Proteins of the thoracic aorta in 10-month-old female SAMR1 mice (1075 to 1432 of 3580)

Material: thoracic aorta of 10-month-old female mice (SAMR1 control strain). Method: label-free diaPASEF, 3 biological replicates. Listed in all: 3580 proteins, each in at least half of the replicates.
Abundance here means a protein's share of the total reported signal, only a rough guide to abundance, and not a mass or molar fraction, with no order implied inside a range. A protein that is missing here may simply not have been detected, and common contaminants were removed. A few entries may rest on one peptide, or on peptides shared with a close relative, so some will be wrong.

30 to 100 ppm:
  Aars1
  Abhd11
  Aco1
  Acot11
  Acox1
  Add2
  Adhfe1
  Adk
  Adprs
  Afg1l
  Ahsa1
  Akap12
  Alcam
  Aldh1l1
  Aldh3a2
  Aldh7a1
  Ank2
  Api5
  Apoc2
  Apool
  Aqp1
  Arcn1
  Arhgef6
  Arl3
  Arl8b
  Arpc5l
  Atp13a1
  Atp1b1
  Atp2a3
  Atp2b1
  Atp5mj
  Atp6v1a
  Atp6v1b2
  Bles03
  Blmh
  Blvra
  Bphl
  C4b
  Capn1
  Cdipt
  Cfb
  Cfd
  Cfi
  Cgnl1
  Chmp3
  Chmp4b
  Chpt1
  Clpp
  Cnpy2
  Coa3
  Coasy
  Copb2
  Copg1
  Copg2
  Cops4
  Cox7a2l
  Cpne1
  Cpq
  Crkl
  Cryz
  Cse1l
  Cst3
  Ctbp2
  Ctsh
  D2hgdh
  Ddah2
  Ddb1
  Ddx1
  Ddx39b
  Ddx5
  Dmtn
  Dnaja2
  Dnajb4
  Dnajb6
  Dnajc3
  Dnpep
  Dpy30
  Dusp3
  Dync1i2
  Dync1li1
  Ecm1
  Eif1/Eif1b
  Eif2s1
  Eif3b
  Eif3c
  Eif3g
  Eif4h
  Eif6
  Eloc
  Emilin1
  Endod1
  Eng
  Enpep
  Enpp3
  Epdr1
  Epn2
  Eprs1
  Erh
  Erlin2
  Erp29
  Erp44
  Fabp1
  Fah
  Fam210a
  Farsb
  Fbln1
  Fcgrt
  Fdx1
  Fetub
  Fhl3
  Fis1
  Fkbp9
  Flii
  Fmod
  Fundc2
  Fus
  Gbp2
  Gclm
  Gls
  Gmppb
  Gnb4
  Gorasp2
  Gpc4
  Gpd1l
  Gpx4
  Gspt1
  Gss
  Gstm5
  Gstz1
  Gucy1a1
  Gucy1b1
  Hagh
  Hdac1
  Hdgfl2
  Hdhd3
  Hdlbp
  Hip1
  Hmga1
  Hmgb2
  Hnrnpul2
  Hpca
  Hpcal1
  Hsph1
  Iars2
  Ifitm2
  Ighv1-62-3/Ighv1-72
  Igsf8
  Impdh2
  Inmt
  Irag1
  Isg15
  Ist1
  Itga3
  Itga5
  Itih1
  Itpr1
  Kank2
  Kctd12
  Khdrbs1
  Klkb1
  Lactb2
  Limch1
  Lims1
  Lman1
  Lnpep
  Lrpap1
  Ltbp1
  Magt1
  Mamdc2
  Maoa
  Mapre3
  Marcks
  Matr3
  Mbl2
  Mcpt4
  Mesd
  Mgp
  Mical1
  Mogs
  Mpp1
  Mrpl16
  Msra
  mt-Co3
  Mtap
  Mtdh
  Mthfd1
  Mtpn
  Mvp
  Myl7
  Myof
  Nans
  Napb
  Ndufa1
  Ndufa3
  Ndufs8
  Nebl
  Nfib
  Nfu1
  Niban2
  Nono
  Npepps
  Npm1
  Nqo1
  Nsf
  Nucb1
  Nudc
  Numa1
  Ociad1
  Oplah
  Ostf1
  P01631 (Ig kappa chain V-II region 26-10)
  P01660 (Ig kappa chain V-III region PC 3741/TEPC 111)
  P01674 (Ig kappa chain V-III region PC 2154)
  Pa2g4
  Pafah1b1
  Paics
  Pcbp2
  Pck1
  Pcolce
  Pcyox1
  Pdcd10
  Pdgfrb
  Pdk4
  Pecam1
  Pef1
  Pfdn2
  Phpt1
  Pi16
  Pir
  Pitrm1
  Plcd1
  Plekho2
  Plgrkt
  Pltp
  Pmm2
  Pnpo
  Ppa2
  Ppic
  Ppp1r7
  Ppp2r2a
  Ppp3ca
  Prkaa1
  Prkaca
  Prkar2b
  Prph
  Psma1
  Psmb2
  Psmb3
  Psmb5
  Psmc1
  Psmc3
  Psmc5
  Psmc6
  Psmd11
  Psmd14
  Psmd2
  Psmd7
  Ptges2
  Ptges3
  Ptma
  Pura
  Pygb
  Pygl
  Q8C3W1 (Uncharacterized protein C1orf198 homolog)
  Q8VE95 (UPF0598 protein C8orf82 homolog)
  Qars1
  Rab10
  Rab14
  Rab5a
  Rab5b
  Rad23a
  Rbmxl1
  Rcn1
  Retn
  Rhag
  Rnpep
  Rock2
  Rpl10
  Rpl14
  Rpl17
  Rpl28
  Rpl3
  Rpl35a
  Rpl38
  Rpl5
  Rps16
  Rps2
  Rps6ka3
  Rtcb
  RTRAF
  Ruvbl1
  Sacm1l
  Samhd1
  Sars1
  Scd1
  Scrn1
  Sdhc
  Sec11a
  Sec22b
  Sec31a
  Sec31b
  Sec61b
  Serpind1
  Sh3glb2
  Slc16a1
  Slc22a3
  Slc25a11
  Slc25a35
  Slc29a1
  Smap2
  Snrpb2
  Snx18
  Snx2
  Snx6
  Spcs2
  Sqor
  Srsf4
  Srsf7
  Steap3
  Stoml2
  Stt3a
  Stxbp1
  Sumo3
  Sun2
  Susd2
  Sypl1
  Taco1
  Tardbp
  Tbca
  Tbcb
  Thsd4
  Timm10
  Timm44
  Tmed5
  Tmem14c
  Tmod3
  Tmx1
  Tmx3
  Tns2
  Tppp3
  Trip10
  Tsn
  Ttll12
  Txndc17
  Txnl1
  Txnrd1
  U2af2
  Ube2d2
  Ube2o
  Uggt1
  Uqcr11
  Uqcrh
  Vars1
  Vps13c
  Vps26a
  Vwa8
  Xdh
  Ybx3